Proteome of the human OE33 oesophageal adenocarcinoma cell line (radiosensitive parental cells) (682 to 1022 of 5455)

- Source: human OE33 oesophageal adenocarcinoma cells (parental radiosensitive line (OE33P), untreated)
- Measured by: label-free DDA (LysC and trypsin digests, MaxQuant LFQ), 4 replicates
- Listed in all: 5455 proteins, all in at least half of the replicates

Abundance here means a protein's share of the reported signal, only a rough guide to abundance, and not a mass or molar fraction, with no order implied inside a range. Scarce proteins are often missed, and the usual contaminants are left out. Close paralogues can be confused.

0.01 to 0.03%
{"gene": "A0A1W2PNV4", "protein": "Actin-related protein 2/3 complex subunit 1A"}
{"gene": "ABCD3", "protein": "ATP-binding cassette sub-family D member 3"}
{"gene": "ABCE1", "protein": "ATP-binding cassette sub-family E member 1"}
{"gene": "ACAT1", "protein": "Acetyl-CoA acetyltransferase, mitochondrial"}
{"gene": "ACAT2", "protein": "Acetyl-CoA acetyltransferase, cytosolic"}
{"gene": "ACLY", "protein": "ATP-citrate synthase"}
{"gene": "ACSL3", "protein": "Fatty acid CoA ligase Acsl3"}
{"gene": "ACTL6A", "protein": "Actin-like protein 6A"}
{"gene": "ACTR1A", "protein": "Alpha-centractin"}
{"gene": "ADAM10", "protein": "Disintegrin and metalloproteinase domain-containing protein 10"}
{"gene": "AGPS", "protein": "Alkyldihydroxyacetonephosphate synthase, peroxisomal"}
{"gene": "AHSA1", "protein": "Activator of 90 kDa heat shock protein ATPase homolog 1"}
{"gene": "AIFM1", "protein": "Apoptosis-inducing factor 1, mitochondrial"}
{"gene": "AIMP1", "protein": "Aminoacyl tRNA synthase complex-interacting multifunctional protein 1"}
{"gene": "AK2", "protein": "Adenylate kinase 2, mitochondrial"}
{"gene": "ALYREF", "protein": "THO complex subunit 4"}
{"gene": "ANLN", "protein": "Anillin"}
{"gene": "ANP32B", "protein": "Acidic leucine-rich nuclear phosphoprotein 32 family member B"}
{"gene": "ANXA5", "protein": "Annexin A5"}
{"gene": "APEH", "protein": "Acylamino-acid-releasing enzyme"}
{"gene": "APRT", "protein": "Adenine phosphoribosyltransferase"}
{"gene": "ARF4", "protein": "ADP-ribosylation factor 4"}
{"gene": "ASNS", "protein": "Asparagine synthetase [glutamine-hydrolyzing]"}
{"gene": "ASPH", "protein": "Aspartyl/asparaginyl beta-hydroxylase"}
{"gene": "ATP1B3", "protein": "Sodium/potassium-transporting ATPase subunit beta-3"}
{"gene": "ATP5F1C", "protein": "ATP synthase F(1) complex subunit gamma, mitochondrial"}
{"gene": "ATP5MK", "protein": "ATP synthase F(0) complex subunit k, mitochondrial"}
{"gene": "ATP5PB", "protein": "ATP synthase peripheral stalk subunit b, mitochondrial"}
{"gene": "ATP5PO", "protein": "ATP synthase peripheral stalk subunit OSCP, mitochondrial"}
{"gene": "ATP6V1A", "protein": "V-type proton ATPase catalytic subunit A"}
{"gene": "B2M", "protein": "Beta-2-microglobulin"}
{"gene": "B4DLN1", "protein": "Mitochondrial dicarboxylate carrier"}
{"gene": "BAZ1B", "protein": "Tyrosine-protein kinase BAZ1B"}
{"gene": "BID", "protein": "BH3-interacting domain death agonist"}
{"gene": "BLVRA", "protein": "Biliverdin reductase A"}
{"gene": "BOLA2", "protein": "BolA-like protein 2"}
{"gene": "BRAT1", "protein": "Integrator complex assembly factor BRAT1"}
{"gene": "BRIX1", "protein": "Ribosome biogenesis protein BRX1 homolog"}
{"gene": "BZW1", "protein": "eIF5-mimic protein 2"}
{"gene": "CALU", "protein": "Calumenin"}
{"gene": "CAPZA2", "protein": "F-actin-capping protein subunit alpha-2"}
{"gene": "CAPZB", "protein": "F-actin-capping protein subunit beta"}
{"gene": "CAT", "protein": "Catalase"}
{"gene": "CAV1", "protein": "Caveolin-1"}
{"gene": "CAV2", "protein": "Caveolin-2"}
{"gene": "CBR1", "protein": "Carbonyl reductase [NADPH] 1"}
{"gene": "CCAR1", "protein": "Cell division cycle and apoptosis regulator protein 1"}
{"gene": "CCAR2", "protein": "Cell cycle and apoptosis regulator protein 2"}
{"gene": "CD44", "protein": "CD44 antigen"}
{"gene": "CD59", "protein": "CD59 glycoprotein"}
{"gene": "CDC37", "protein": "Hsp90 co-chaperone Cdc37"}
{"gene": "CGN", "protein": "Cingulin"}
{"gene": "CHMP4B", "protein": "Charged multivesicular body protein 4b"}
{"gene": "CHORDC1", "protein": "Cysteine and histidine-rich domain-containing protein 1"}
{"gene": "CIRBP", "protein": "Cold-inducible RNA-binding protein"}
{"gene": "CKAP4", "protein": "Cytoskeleton-associated protein 4"}
{"gene": "CKAP5", "protein": "Cytoskeleton-associated protein 5"}
{"gene": "CLDN4", "protein": "Claudin-4"}
{"gene": "CLUH", "protein": "Clustered mitochondria homolog"}
{"gene": "CNBP", "protein": "CCHC-type zinc finger nucleic acid binding protein"}
{"gene": "CNOT1", "protein": "CCR4-NOT transcription complex subunit 1"}
{"gene": "CORO1B", "protein": "Coronin-1B"}
{"gene": "CPSF1", "protein": "Cleavage and polyadenylation specificity factor subunit 1"}
{"gene": "CPSF3", "protein": "Cleavage and polyadenylation specificity factor subunit 3"}
{"gene": "CPSF6", "protein": "Cleavage and polyadenylation specificity factor subunit 6"}
{"gene": "CPT1A", "protein": "Carnitine O-palmitoyltransferase 1, liver isoform"}
{"gene": "CRYBG1", "protein": "Beta/gamma crystallin domain-containing protein 1"}
{"gene": "CSNK2A1/CSNK2A3", "protein": "Casein kinase II subunit alpha"}
{"gene": "CSTF1", "protein": "Cleavage stimulation factor subunit 1"}
{"gene": "CSTF2", "protein": "Cleavage stimulation factor subunit 2"}
{"gene": "CTBP2", "protein": "C-terminal-binding protein 2"}
{"gene": "CYP51A1", "protein": "Lanosterol 14-alpha demethylase"}
{"gene": "DARS2", "protein": "Aspartate--tRNA ligase, mitochondrial"}
{"gene": "DBI", "protein": "Acyl-CoA-binding protein"}
{"gene": "DBN1", "protein": "Drebrin"}
{"gene": "DBNL", "protein": "Drebrin-like protein"}
{"gene": "DCTN2", "protein": "Dynactin subunit 2"}
{"gene": "DDRGK1", "protein": "DDRGK domain-containing protein 1"}
{"gene": "DDX27", "protein": "Probable ATP-dependent RNA helicase DDX27"}
{"gene": "DDX39A", "protein": "ATP-dependent RNA helicase DDX39A"}
{"gene": "DDX46", "protein": "Probable ATP-dependent RNA helicase DDX46"}
{"gene": "DDX52", "protein": "Probable ATP-dependent RNA helicase DDX52"}
{"gene": "DDX6", "protein": "Probable ATP-dependent RNA helicase DDX6"}
{"gene": "DEK", "protein": "Protein DEK"}
{"gene": "DERL1", "protein": "Derlin-1"}
{"gene": "DHX30", "protein": "ATP-dependent RNA helicase DHX30"}
{"gene": "DNAAF5", "protein": "Dynein axonemal assembly factor 5"}
{"gene": "DNAJA1", "protein": "DnaJ homolog subfamily A member 1"}
{"gene": "DNAJA2", "protein": "DnaJ homolog subfamily A member 2"}
{"gene": "DNM2", "protein": "Dynamin-2"}
{"gene": "DNPEP", "protein": "Aspartyl aminopeptidase"}
{"gene": "DPP3", "protein": "Dipeptidyl peptidase 3"}
{"gene": "ECI1", "protein": "Enoyl-CoA delta isomerase 1, mitochondrial"}
{"gene": "EIF3I", "protein": "Eukaryotic translation initiation factor 3 subunit I"}
{"gene": "EIF4B", "protein": "Eukaryotic translation initiation factor 4B"}
{"gene": "EIF4G2", "protein": "Eukaryotic translation initiation factor 4 gamma 2"}
{"gene": "ELOB", "protein": "Elongin-B"}
{"gene": "EMC1", "protein": "ER membrane protein complex subunit 1"}
{"gene": "EML4", "protein": "Echinoderm microtubule-associated protein-like 4"}
{"gene": "EPHX1", "protein": "Epoxide hydrolase 1"}
{"gene": "ERAP2", "protein": "Endoplasmic reticulum aminopeptidase 2"}
{"gene": "ERLIN2", "protein": "Erlin-2"}
{"gene": "ERP29", "protein": "Endoplasmic reticulum resident protein 29"}
{"gene": "ERP44", "protein": "Endoplasmic reticulum resident protein 44"}
{"gene": "EWSR1", "protein": "RNA-binding protein EWS"}
{"gene": "EXOSC6", "protein": "Exosome complex component MTR3"}
{"gene": "F3", "protein": "Tissue factor"}
{"gene": "FAF2", "protein": "FAS-associated factor 2"}
{"gene": "FAM120A", "protein": "Constitutive coactivator of PPAR-gamma-like protein 1"}
{"gene": "FARSA", "protein": "Phenylalanine--tRNA ligase alpha subunit"}
{"gene": "FH", "protein": "Fumarate hydratase, mitochondrial"}
{"gene": "FLII", "protein": "Protein flightless-1 homolog"}
{"gene": "FN1", "protein": "Fibronectin"}
{"gene": "FXR1", "protein": "RNA-binding protein FXR1"}
{"gene": "GBF1", "protein": "Golgi-specific brefeldin A-resistance guanine nucleotide exchange factor 1"}
{"gene": "GEMIN5", "protein": "Gem-associated protein 5"}
{"gene": "GFPT1", "protein": "Glutamine--fructose-6-phosphate aminotransferase [isomerizing] 1"}
{"gene": "GIPC1", "protein": "PDZ domain-containing protein GIPC1"}
{"gene": "GLO1", "protein": "Lactoylglutathione lyase"}
{"gene": "GLS", "protein": "Glutaminase kidney isoform, mitochondrial"}
{"gene": "GPD2", "protein": "Glycerol-3-phosphate dehydrogenase, mitochondrial"}
{"gene": "GSR", "protein": "Glutathione reductase, mitochondrial"}
{"gene": "GSS", "protein": "Glutathione synthetase"}
{"gene": "GTF3C1", "protein": "General transcription factor 3C polypeptide 1"}
{"gene": "H1-0", "protein": "Histone H1.0"}
{"gene": "H2AZ2/H2AZ1", "protein": "Histone H2A.V"}
{"gene": "HACD3", "protein": "Very-long-chain (3R)-3-hydroxyacyl-CoA dehydratase 3"}
{"gene": "HEATR1", "protein": "HEAT repeat-containing protein 1"}
{"gene": "HERC2", "protein": "E3 ubiquitin-protein ligase HERC2"}
{"gene": "HEXB", "protein": "Beta-hexosaminidase subunit beta"}
{"gene": "HK1", "protein": "Hexokinase-1"}
{"gene": "HMGB3", "protein": "High mobility group protein B3"}
{"gene": "HNRNPUL1", "protein": "Heterogeneous nuclear ribonucleoprotein U-like protein 1"}
{"gene": "HPDL", "protein": "4-hydroxyphenylpyruvate dioxygenase-like protein"}
{"gene": "HSD17B10", "protein": "3-hydroxyacyl-CoA dehydrogenase type-2"}
{"gene": "HSD17B12", "protein": "Very-long-chain 3-oxoacyl-CoA reductase"}
{"gene": "IDH1", "protein": "Isocitrate dehydrogenase [NADP] cytoplasmic"}
{"gene": "IDH2", "protein": "Isocitrate dehydrogenase [NADP], mitochondrial"}
{"gene": "IDH3A", "protein": "Isocitrate dehydrogenase [NAD] subunit alpha, mitochondrial"}
{"gene": "IDH3B", "protein": "Isocitrate dehydrogenase [NAD] subunit beta, mitochondrial"}
{"gene": "IPO9", "protein": "Importin-9"}
{"gene": "ITCH", "protein": "E3 ubiquitin-protein ligase Itchy homolog"}
{"gene": "ITGA6", "protein": "Integrin alpha-6"}
{"gene": "JPT1", "protein": "Jupiter microtubule associated homolog 1"}
{"gene": "KDM1A", "protein": "Lysine-specific histone demethylase 1A"}
{"gene": "KDM2A", "protein": "Lysine-specific demethylase 2A"}
{"gene": "KPNA2", "protein": "Importin subunit alpha-1"}
{"gene": "KTN1", "protein": "Kinectin"}
{"gene": "L1RE1", "protein": "LINE-1 retrotransposable element ORF1 protein"}
{"gene": "LAMC1", "protein": "Laminin subunit gamma-1"}
{"gene": "LARP1", "protein": "La-related protein 1"}
{"gene": "LGALS3BP", "protein": "Galectin-3-binding protein"}
{"gene": "LIMA1", "protein": "LIM domain and actin-binding protein 1"}
{"gene": "LMAN2", "protein": "Vesicular integral-membrane protein VIP36"}
{"gene": "LMNB2", "protein": "Lamin-B2"}
{"gene": "LPCAT1", "protein": "Lysophosphatidylcholine acyltransferase 1"}
{"gene": "LRBA", "protein": "Lipopolysaccharide-responsive and beige-like anchor protein"}
{"gene": "LRRC47", "protein": "Leucine-rich repeat-containing protein 47"}
{"gene": "LRRFIP1", "protein": "Leucine-rich repeat flightless-interacting protein 1"}
{"gene": "LSR", "protein": "Lipolysis-stimulated lipoprotein receptor"}
{"gene": "MAGT1", "protein": "Dolichyl-diphosphooligosaccharide--protein glycosyltransferase subunit MAGT1"}
{"gene": "MAP4", "protein": "Microtubule-associated protein 4"}
{"gene": "MAPK1", "protein": "Mitogen-activated protein kinase 1"}
{"gene": "MARCKS", "protein": "Myristoylated alanine-rich C-kinase substrate"}
{"gene": "MCCC2", "protein": "Methylcrotonoyl-CoA carboxylase beta chain, mitochondrial"}
{"gene": "MCMBP", "protein": "Mini-chromosome maintenance complex-binding protein"}
{"gene": "MDH1", "protein": "Malate dehydrogenase, cytoplasmic"}
{"gene": "MDN1", "protein": "Midasin"}
{"gene": "MEMO1", "protein": "Protein MEMO1"}
{"gene": "MEPCE", "protein": "7SK snRNA methylphosphate capping enzyme"}
{"gene": "MGST1", "protein": "Microsomal glutathione S-transferase 1"}
{"gene": "MISP", "protein": "Mitotic interactor and substrate of PLK1"}
{"gene": "MMS19", "protein": "MMS19 nucleotide excision repair protein homolog"}
{"gene": "MOGS", "protein": "Mannosyl-oligosaccharide glucosidase"}
{"gene": "MRPS26", "protein": "Small ribosomal subunit protein mS26"}
{"gene": "MRPS34", "protein": "Small ribosomal subunit protein mS34"}
{"gene": "MSH6", "protein": "DNA mismatch repair protein Msh6"}
{"gene": "MTA2", "protein": "Metastasis-associated protein MTA2"}
{"gene": "MTCH2", "protein": "Mitochondrial carrier homolog 2"}
{"gene": "MTOR", "protein": "Serine/threonine-protein kinase mTOR"}
{"gene": "MTREX", "protein": "Exosome RNA helicase MTR4"}
{"gene": "MYO1B", "protein": "Unconventional myosin-Ib"}
{"gene": "MYO1C", "protein": "Unconventional myosin-Ic"}
{"gene": "NACA", "protein": "Nascent polypeptide-associated complex subunit alpha"}
{"gene": "NAP1L1", "protein": "Nucleosome assembly protein 1-like 1"}
{"gene": "NAPRT", "protein": "Nicotinate phosphoribosyltransferase"}
{"gene": "NCEH1", "protein": "Neutral cholesterol ester hydrolase 1"}
{"gene": "NCKAP1", "protein": "Nck-associated protein 1"}
{"gene": "NCLN", "protein": "BOS complex subunit NCLN"}
{"gene": "NDUFA9", "protein": "NADH dehydrogenase [ubiquinone] 1 alpha subcomplex subunit 9, mitochondrial"}
{"gene": "NDUFS3", "protein": "NADH dehydrogenase [ubiquinone] iron-sulfur protein 3, mitochondrial"}
{"gene": "NDUFV1", "protein": "NADH dehydrogenase [ubiquinone] flavoprotein 1, mitochondrial"}
{"gene": "NFKB2", "protein": "Nuclear factor NF-kappa-B p100 subunit"}
{"gene": "NOL6", "protein": "Nucleolar protein 6"}
{"gene": "NOLC1", "protein": "Nucleolar and coiled-body phosphoprotein 1"}
{"gene": "NSDHL", "protein": "Sterol-4-alpha-carboxylate 3-dehydrogenase, decarboxylating"}
{"gene": "NSUN2", "protein": "RNA cytosine C(5)-methyltransferase NSUN2"}
{"gene": "NT5C2", "protein": "Cytosolic purine 5'-nucleotidase"}
{"gene": "NUDCD1", "protein": "NudC domain-containing protein 1"}
{"gene": "NUP133", "protein": "Nuclear pore complex protein Nup133"}
{"gene": "NUP188", "protein": "Nucleoporin NUP188"}
{"gene": "NUP210", "protein": "Nuclear pore membrane glycoprotein 210"}
{"gene": "OGFR", "protein": "Opioid growth factor receptor"}
{"gene": "OTUB1", "protein": "Ubiquitin thioesterase OTUB1"}
{"gene": "PABPC4", "protein": "Polyadenylate-binding protein 4"}
{"gene": "PCBD1", "protein": "Pterin-4-alpha-carbinolamine dehydratase"}
{"gene": "PDHA1", "protein": "Pyruvate dehydrogenase E1 component subunit alpha, somatic form, mitochondrial"}
{"gene": "PDLIM5", "protein": "PDZ and LIM domain protein 5"}
{"gene": "PELP1", "protein": "Proline-, glutamic acid- and leucine-rich protein 1"}
{"gene": "PES1", "protein": "Pescadillo homolog"}
{"gene": "PFAS", "protein": "Phosphoribosylformylglycinamidine synthase"}
{"gene": "PFKM", "protein": "ATP-dependent 6-phosphofructokinase, muscle type"}
{"gene": "PGAM5", "protein": "Serine/threonine-protein phosphatase PGAM5, mitochondrial"}
{"gene": "PGLS", "protein": "6-phosphogluconolactonase"}
{"gene": "PITRM1", "protein": "Presequence protease, mitochondrial"}
{"gene": "PKP2", "protein": "Plakophilin-2"}
{"gene": "PLCB3", "protein": "1-phosphatidylinositol 4,5-bisphosphate phosphodiesterase beta-3"}
{"gene": "PLIN3", "protein": "Perilipin-3"}
{"gene": "PLOD1", "protein": "Procollagen-lysine,2-oxoglutarate 5-dioxygenase 1"}
{"gene": "PLP2", "protein": "Proteolipid protein 2"}
{"gene": "PNN", "protein": "Pinin"}
{"gene": "PNPT1", "protein": "Polyribonucleotide nucleotidyltransferase 1, mitochondrial"}
{"gene": "POLD2", "protein": "DNA polymerase delta subunit 2"}
{"gene": "PON2", "protein": "Serum paraoxonase/arylesterase 2"}
{"gene": "POR", "protein": "NADPH--cytochrome P450 reductase"}
{"gene": "PPM1G", "protein": "Protein phosphatase 1G"}
{"gene": "PRDX2", "protein": "Peroxiredoxin-2"}
{"gene": "PRDX4", "protein": "Peroxiredoxin-4"}
{"gene": "PRDX5", "protein": "Peroxiredoxin-5, mitochondrial"}
{"gene": "PRPF4", "protein": "U4/U6 small nuclear ribonucleoprotein Prp4"}
{"gene": "PRPF6", "protein": "Pre-mRNA-processing factor 6"}
{"gene": "PRRC2C", "protein": "Proline rich coiled-coil 2C"}
{"gene": "PSMB8", "protein": "Proteasome subunit beta type-8"}
{"gene": "PSMC3", "protein": "26S proteasome regulatory subunit 6A"}
{"gene": "PSMC4", "protein": "26S proteasome regulatory subunit 6B"}
{"gene": "PSMD12", "protein": "26S proteasome non-ATPase regulatory subunit 12"}
{"gene": "PSMD14", "protein": "26S proteasome non-ATPase regulatory subunit 14"}
{"gene": "PSMD7", "protein": "26S proteasome non-ATPase regulatory subunit 7"}
{"gene": "PTER", "protein": "N-acetyltaurine hydrolase"}
{"gene": "PTGFRN", "protein": "Prostaglandin F2 receptor negative regulator"}
{"gene": "PTPN12", "protein": "Tyrosine-protein phosphatase non-receptor type 12"}
{"gene": "RAB10", "protein": "Ras-related protein Rab-10"}
{"gene": "RAB2A", "protein": "Ras-related protein Rab-2A"}
{"gene": "RAB5C", "protein": "Ras-related protein Rab-5C"}
{"gene": "RAC1", "protein": "Ras-related C3 botulinum toxin substrate 1"}
{"gene": "RAD21", "protein": "Double-strand-break repair protein rad21 homolog"}
{"gene": "RANBP1", "protein": "Ran-specific GTPase-activating protein"}
{"gene": "RAP1B/RAP1BL", "protein": "Ras-related protein Rap-1b"}
{"gene": "RBBP4", "protein": "Histone-binding protein RBBP4"}
{"gene": "RBM39", "protein": "RNA-binding protein 39"}
{"gene": "RBM4/RBM4B", "protein": "RNA-binding protein 4"}
{"gene": "RBM8A", "protein": "RNA-binding protein 8A"}
{"gene": "RELA", "protein": "Transcription factor p65"}
{"gene": "RNF213", "protein": "E3 ubiquitin-protein ligase RNF213"}
{"gene": "RPA1", "protein": "Replication protein A 70 kDa DNA-binding subunit"}
{"gene": "RPL36AL", "protein": "Ribosomal protein eL42-like"}
{"gene": "RPS15", "protein": "Small ribosomal subunit protein uS19"}
{"gene": "RPS29", "protein": "Small ribosomal subunit protein uS14"}
{"gene": "RRM1", "protein": "Ribonucleoside-diphosphate reductase large subunit"}
{"gene": "RRP9", "protein": "U3 small nucleolar RNA-interacting protein 2"}
{"gene": "SAR1A", "protein": "Small COPII coat GTPase SAR1A"}
{"gene": "SBDS", "protein": "Ribosome maturation protein SBDS"}
{"gene": "SEC22B", "protein": "Vesicle-trafficking protein SEC22b"}
{"gene": "SEC23B", "protein": "Protein transport protein Sec23B"}
{"gene": "SEC24C", "protein": "Protein transport protein Sec24C"}
{"gene": "SEC31A", "protein": "Protein transport protein Sec31A"}
{"gene": "SEPTIN11", "protein": "Septin-11"}
{"gene": "SEPTIN9", "protein": "Septin-9"}
{"gene": "SF1", "protein": "Splicing factor 1"}
{"gene": "SF3A1", "protein": "Splicing factor 3A subunit 1"}
{"gene": "SFXN1", "protein": "Sideroflexin-1"}
{"gene": "SFXN3", "protein": "Sideroflexin-3"}
{"gene": "SGPL1", "protein": "Sphingosine-1-phosphate lyase 1"}
{"gene": "SLC16A1", "protein": "Monocarboxylate transporter 1"}
{"gene": "SLC1A5", "protein": "Neutral amino acid transporter B(0)"}
{"gene": "SLC25A6", "protein": "ADP/ATP translocase 3"}
{"gene": "SLC7A5", "protein": "Large neutral amino acids transporter small subunit 1"}
{"gene": "SLK", "protein": "STE20-like serine/threonine-protein kinase"}
{"gene": "SMARCA4", "protein": "SWI/SNF-related matrix-associated actin-dependent regulator of chromatin subfamily A member 4"}
{"gene": "SMARCC1", "protein": "SWI/SNF complex subunit SMARCC1"}
{"gene": "SMC2", "protein": "Structural maintenance of chromosomes protein 2"}
{"gene": "SNRPA", "protein": "U1 small nuclear ribonucleoprotein A"}
{"gene": "SNRPA1", "protein": "U2 small nuclear ribonucleoprotein A'"}
{"gene": "SNRPD1", "protein": "Small nuclear ribonucleoprotein Sm D1"}
{"gene": "SNRPE", "protein": "Small nuclear ribonucleoprotein E"}
{"gene": "SNRPF", "protein": "Small nuclear ribonucleoprotein F"}
{"gene": "SOD1", "protein": "Superoxide dismutase [Cu-Zn]"}
{"gene": "SPATS2L", "protein": "SPATS2-like protein"}
{"gene": "SPINT1", "protein": "Kunitz-type protease inhibitor 1"}
{"gene": "SRP9", "protein": "Signal recognition particle 9 kDa protein"}
{"gene": "SRPRA", "protein": "Signal recognition particle receptor subunit alpha"}
{"gene": "SRSF10", "protein": "Serine/arginine-rich splicing factor 10"}
{"gene": "SRSF9", "protein": "Serine/arginine-rich splicing factor 9"}
{"gene": "STAT1", "protein": "Signal transducer and activator of transcription 1-alpha/beta"}
{"gene": "STRAP", "protein": "Serine-threonine kinase receptor-associated protein"}
{"gene": "STRBP", "protein": "Spermatid perinuclear RNA-binding protein"}
{"gene": "STT3B", "protein": "Dolichyl-diphosphooligosaccharide--protein glycosyltransferase subunit STT3B"}
{"gene": "SUB1", "protein": "Activated RNA polymerase II transcriptional coactivator p15"}
{"gene": "SUPT5H", "protein": "Transcription elongation factor SPT5"}
{"gene": "SURF4", "protein": "Surfeit locus protein 4"}
{"gene": "SYPL1", "protein": "Synaptophysin like 1"}
{"gene": "TARDBP", "protein": "TAR DNA-binding protein 43"}
{"gene": "TBL2", "protein": "Transducin beta-like protein 2"}
{"gene": "TBL3", "protein": "Transducin beta-like protein 3"}
{"gene": "TBRG4", "protein": "FAST kinase domain-containing protein 4"}
{"gene": "TCOF1", "protein": "Treacle protein"}
{"gene": "TGM2", "protein": "Protein-glutamine gamma-glutamyltransferase 2"}
{"gene": "THEM6", "protein": "Protein THEM6"}
{"gene": "THRAP3", "protein": "Thyroid hormone receptor-associated protein 3"}
{"gene": "TMED10", "protein": "Transmembrane emp24 domain-containing protein 10"}
{"gene": "TMED2", "protein": "Transmembrane emp24 domain-containing protein 2"}
{"gene": "TMED7", "protein": "Transmembrane emp24 domain-containing protein 7"}
{"gene": "TMX1", "protein": "Thioredoxin-related transmembrane protein 1"}
{"gene": "TNKS1BP1", "protein": "182 kDa tankyrase-1-binding protein"}
{"gene": "TOR1AIP1", "protein": "Torsin-1A-interacting protein 1"}
{"gene": "TOR4A", "protein": "Torsin-4A"}
{"gene": "TRIM16", "protein": "Tripartite motif-containing protein 16"}
{"gene": "TRIM25", "protein": "E3 ubiquitin/ISG15 ligase TRIM25"}
{"gene": "TRIP13", "protein": "Pachytene checkpoint protein 2 homolog"}
{"gene": "TRMT6", "protein": "tRNA (adenine(58)-N(1))-methyltransferase non-catalytic subunit TRM6"}
{"gene": "TTN", "protein": "Titin"}
{"gene": "TUBB3", "protein": "Tubulin beta-3 chain"}
{"gene": "U2AF1", "protein": "Splicing factor U2AF 35 kDa subunit"}
{"gene": "UBA2", "protein": "SUMO-activating enzyme subunit 2"}
{"gene": "UBE2I", "protein": "SUMO-conjugating enzyme UBC9"}
{"gene": "UBE2N", "protein": "Ubiquitin-conjugating enzyme E2 N"}
{"gene": "UFL1", "protein": "E3 UFM1-protein ligase 1"}
{"gene": "UHRF1", "protein": "E3 ubiquitin-protein ligase UHRF1"}
{"gene": "UMPS", "protein": "Uridine 5'-monophosphate synthase"}
{"gene": "UTP20", "protein": "Small subunit processome component 20 homolog"}
{"gene": "VAPB", "protein": "Vesicle-associated membrane protein-associated protein B/C"}
{"gene": "VDAC3", "protein": "Non-selective voltage-gated ion channel VDAC3"}
{"gene": "VPS26A", "protein": "Vacuolar protein sorting-associated protein 26A"}
{"gene": "WARS1", "protein": "Tryptophan--tRNA ligase, cytoplasmic"}
{"gene": "WDR1", "protein": "WD repeat-containing protein 1"}
{"gene": "WDR12", "protein": "Ribosome biogenesis protein WDR12"}
{"gene": "WDR36", "protein": "WD repeat-containing protein 36"}
{"gene": "WDR43", "protein": "WD repeat-containing protein 43"}
{"gene": "XPNPEP1", "protein": "Xaa-Pro aminopeptidase 1"}
{"gene": "XPO5", "protein": "Exportin-5"}
{"gene": "YWHAH", "protein": "14-3-3 protein eta"}